Title: Proteins from interferon-treated HBV-replicating human HepG2H1.3 cells captured by a biotinylated single-stranded DNA oligomer (033) versus beads alone

HepG2H1.3 is a human hepatoblastoma line carrying an integrated, over-length hepatitis B virus genome, so the cells produce virus. The cells were differentiated with DMSO and treated with interferon for one day. Their lysate was then incubated with a 24-nucleotide biotinylated single-stranded DNA oligomer bound to StrepTactin beads, and the captured proteins were compared with those bound by beads without any oligomer. The study's wider question is how interferon-induced deamination and nuclease activity degrade the viral cccDNA.

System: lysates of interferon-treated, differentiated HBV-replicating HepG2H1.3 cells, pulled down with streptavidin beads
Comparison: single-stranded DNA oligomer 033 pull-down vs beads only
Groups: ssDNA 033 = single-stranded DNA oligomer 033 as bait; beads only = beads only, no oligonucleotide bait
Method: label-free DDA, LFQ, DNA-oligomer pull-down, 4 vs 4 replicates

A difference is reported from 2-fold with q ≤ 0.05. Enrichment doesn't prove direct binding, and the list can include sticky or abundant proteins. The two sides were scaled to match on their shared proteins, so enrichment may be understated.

Of 572 proteins tested, 61 were enriched.

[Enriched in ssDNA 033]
SSBP1 Single-stranded DNA-binding protein, mitochondrial  1900-fold, 4/4 agree
SUB1 Activated RNA polymerase II transcriptional coactivator p15  720-fold, 4/4 agree
RPA1 Replication protein A 70 kDa DNA-binding subunit  440-fold, 4/4 agree
NCL Nucleolin  440-fold, 4/4 agree
CIRBP Cold-inducible RNA-binding protein  340-fold, 4/4 agree
RPA3 Replication protein A 14 kDa subunit  190-fold, 4/4 agree
PURB Transcriptional regulator protein Pur-beta  160-fold, 4/4 agree
PARP1 Poly [ADP-ribose] polymerase 1  120-fold, 4/4 agree
PURA Transcriptional activator protein Pur-alpha  64-fold, 4/4 agree
HNRNPD Heterogeneous nuclear ribonucleoprotein D0  64-fold, 4/4 agree
HMCES Abasic site processing protein HMCES  62-fold, 4/4 agree
RBM14 RNA-binding protein 14  51-fold, 4/4 agree
MSI2 RNA-binding protein Musashi homolog 2  46-fold, 4/4 agree
PMPCB Mitochondrial-processing peptidase subunit beta  44-fold, 4/4 agree
YBX1 Y-box-binding protein 1  42-fold, 4/4 agree
SRSF3 Serine/arginine-rich splicing factor 3  22-fold, 4/4 agree
SRP9 Signal recognition particle 9 kDa protein  22-fold, 4/4 agree
UPF1 Regulator of nonsense transcripts 1  15-fold, 4/4 agree
HLTF Helicase-like transcription factor  14-fold, 4/4 agree
HMGB1/HMGB1P1 High mobility group protein B1  14-fold, 4/4 agree
SRSF2 Serine/arginine-rich splicing factor 2  12-fold, 4/4 agree
SRP14 Signal recognition particle 14 kDa protein  11-fold, 4/4 agree
XRCC6 X-ray repair cross-complementing protein 6  8.6-fold, 4/4 agree
XRCC5 X-ray repair cross-complementing protein 5  8.4-fold, 4/4 agree
CSTF2T Cleavage stimulation factor subunit 2 tau variant  6.6-fold, 4/4 agree
TFAM Transcription factor A, mitochondrial  6.2-fold, 4/4 agree
THRAP3 Thyroid hormone receptor-associated protein 3  6.1-fold, 4/4 agree
NONO Non-POU domain-containing octamer-binding protein  5.8-fold, 4/4 agree
PEG10 Retrotransposon-derived protein PEG10  5.3-fold, 4/4 agree
SRSF6/SRSF4 Serine/arginine-rich splicing factor 6  5.3-fold, 4/4 agree
ACOT9 Acyl-coenzyme A thioesterase 9, mitochondrial  5.2-fold, 4/4 agree
MGME1 Mitochondrial genome maintenance exonuclease 1  5.1-fold, 4/4 agree
TOP3A DNA topoisomerase 3-alpha  4.4-fold, 4/4 agree
ILF3 Interleukin enhancer-binding factor 3  4.2-fold, 3/3 agree
SRSF7 Serine/arginine-rich splicing factor 7  4.2-fold, 4/4 agree
PMPCA Mitochondrial-processing peptidase subunit alpha  4-fold, 4/4 agree
SNRNP200 U5 small nuclear ribonucleoprotein 200 kDa helicase  3.8-fold, 4/4 agree
HNRNPA1/HNRNPA1L2 Heterogeneous nuclear ribonucleoprotein A1  3.7-fold, 4/4 agree
SFPQ Splicing factor, proline- and glutamine-rich  3.6-fold, 4/4 agree
HSPA1A/HSPA1B Heat shock 70 kDa protein 1A  3.5-fold, 4/4 agree
IMPDH2 Inosine-5'-monophosphate dehydrogenase 2  3.5-fold, 4/4 agree
HNRNPA3 Heterogeneous nuclear ribonucleoprotein A3  2.9-fold, 4/4 agree
RAD23B UV excision repair protein RAD23 homolog B  2.7-fold, 4/4 agree
BCLAF1 Bcl-2-associated transcription factor 1  2.7-fold, 4/4 agree
TARDBP TAR DNA-binding protein 43  2.7-fold, 4/4 agree
MRPS14 Small ribosomal subunit protein uS14m  2.5-fold, 3/3 agree
RPS9 Small ribosomal subunit protein uS4  2.4-fold, 4/4 agree
HNRNPU Heterogeneous nuclear ribonucleoprotein U  2.3-fold, 4/4 agree
RMI1 RecQ-mediated genome instability protein 1  2.2-fold, 4/4 agree

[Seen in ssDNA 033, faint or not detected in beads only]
RBMS1 RNA-binding motif, single-stranded-interacting protein 1  4/4 replicates
YBX3 Y-box-binding protein 3  4/4 replicates
LIN28B Protein lin-28 homolog B  4/4 replicates
ZC3HAV1 Zinc finger CCCH-type antiviral protein 1  4/4 replicates
APOBEC3C DNA dC->dU-editing enzyme APOBEC-3C  4/4 replicates
RBM4B RNA-binding protein 4B  4/4 replicates
EPB41 Protein 4.1  4/4 replicates
RBM3 RNA-binding protein 3  4/4 replicates
CELF1 CUGBP Elav-like family member 1  4/4 replicates
RNASEH1 Ribonuclease H1  4/4 replicates
CNBP CCHC-type zinc finger nucleic acid binding protein  4/4 replicates
THYN1 Thymocyte nuclear protein 1  4/4 replicates

The top of the list is made up of well-known single-stranded DNA binders: mitochondrial SSBP1, the RPA1 and RPA3 subunits of replication protein A, PUR-alpha and PUR-beta, and HMCES, which protects abasic sites in single-stranded DNA. Several RNA-binding proteins such as CIRBP, YBX1 and the splicing factors also bind single-stranded nucleic acid in vitro. The cytidine deaminase APOBEC3C was detected only with the oligomer.